# LOC100058979 Proteasome assembly chaperone 2 in Equus caballus

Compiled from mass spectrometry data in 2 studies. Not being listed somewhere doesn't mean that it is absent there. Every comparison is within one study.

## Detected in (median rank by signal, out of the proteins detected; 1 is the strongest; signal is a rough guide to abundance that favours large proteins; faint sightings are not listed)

common digital extensor tendon: #2200 of 3800 (1 study)
articular cartilage: #2100 of 3000 (1 study)
superficial digital flexor tendon: #2600 of 4600 (1 study)
deep digital flexor tendon: #2700 of 3900 (1 study)